== GMP reductase 1 (Gmpr) in Rattus norvegicus [Q9Z244] ==

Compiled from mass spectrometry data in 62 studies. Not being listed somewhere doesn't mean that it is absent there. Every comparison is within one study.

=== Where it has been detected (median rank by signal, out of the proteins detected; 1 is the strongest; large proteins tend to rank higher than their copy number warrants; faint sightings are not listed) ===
plantaris muscle [rank 240 of 1100 (1 study)]
left ventricle [rank 590 of 5400 (1 study)]
right ventricle [rank 470 of 3200 (2 studies, 440 to 500)]
heart ventricle [rank 430 of 2100 (1 study)]
primitive heart tube [rank 850 of 7100 (1 study)]
right atrium [rank 890 of 5700 (1 study)]
skeletal muscle [rank 610 of 2600 (2 studies, 600 to 620)]
left atrium [rank 990 of 5600 (1 study)]
cerebrospinal fluid [rank 450 of 990 (1 study)]
heart [rank 670 of 2100 (13 studies, middle half 550 to 960)]
spinal cord [rank 1200 of 5500 (4 studies, 800 to 1600)]
heart left ventricle [rank 940 of 3300 (4 studies, 820 to 1000)]
nucleus accumbens [rank 1300 of 5900 (2 studies, 1200 to 1400)]
cardiomyocytes [rank 1100 of 3500 (4 studies, 490 to 1900)]
muscle [rank 740 of 1400 (1 study)]
lateral septum [rank 1400 of 3800 (1 study)]
medial amygdala [rank 1600 of 4500 (1 study)]
hippocampus [rank 1700 of 5200 (6 studies, 1000 to 2300)]
brain [rank 1500 of 3000 (8 studies, middle half 1400 to 1700)]
lung [rank 1900 of 5100 (3 studies, 1900 to 2300)]
PC12 cells [rank 1900 of 3900 (1 study)]
neocortex [rank 1800 of 3300 (1 study)]
testis [rank 1700 of 2900 (1 study)]
atrial cardiomyocytes [rank 2200 of 4400 (1 study)]
spleen [rank 1800 of 2600 (1 study)]
cerebral cortex [rank 2200 of 3900 (1 study)]
trigeminal ganglion [rank 2600 of 4800 (1 study)]
frontal cortex [rank 2800 of 4800 (1 study)]
thymus [rank 2500 of 3800 (1 study)]
neurointermediate lobe of pituitary [rank 3800 of 7400 (2 studies, 3100 to 4500)]
heart primordium [rank 4100 of 7200 (1 study)]
kidney [rank 4200 of 6500 (2 studies, 3100 to 5200)]
INS-1E cells [rank 7000 of 10000 (1 study)]

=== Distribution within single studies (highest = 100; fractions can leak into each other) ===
right ventricle 100, left ventricle 67, right atrium 35, left atrium 27
skeletal muscle 100, heart 82, brain 31, testis 16, down to kidney 5
skeletal muscle 100, lung 16, kidney 10, testis 6

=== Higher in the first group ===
3 days of differentiation vs undifferentiated myoblasts, in membrane-enriched fraction of rat L6 myoblast cell line differentiated into myotubes: 1.3-fold (n=3)
7-day myotubes vs undifferentiated myoblasts, in membrane-enriched fraction of rat L6 myoblast cell line differentiated into myotubes: 1.3-fold (n=3)

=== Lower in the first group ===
angiotumoroid (tumor cells plus microvascular fragments) vs tumor cell spheroid, in angiotumoroids of primary rat breast tumor cells co-cultured with adipose-derived microvascular fragments in low-attachment culture vs spheroids of primary rat breast tumor cells grown in low-attachment culture: 2-fold (n=4)
Tbx18 transduction vs GFP transduction, in neonatal rat ventricular myocytes in culture: 2.2-fold (n=5)

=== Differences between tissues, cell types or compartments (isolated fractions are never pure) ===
cardiac fibroblasts vs cardiomyocytes, in Rattus norvegicus: 7.8-fold lower (n=3)
left atrium vs left ventricle, in heart tissue of rats: 2.4-fold lower (n=3)
liver vs brain, in Rattus norvegicus: 4.1-fold lower (n=8, technical repeats)
skeletal muscle vs liver, both fresh frozen, in Rattus norvegicus: quantified only in muscle frozen (n=4)
right atrium vs right ventricle, in heart tissue of rats: 2.7-fold lower (n=3)
leg muscle vs kidney, in Rattus norvegicus: 9.7-fold higher (n=4)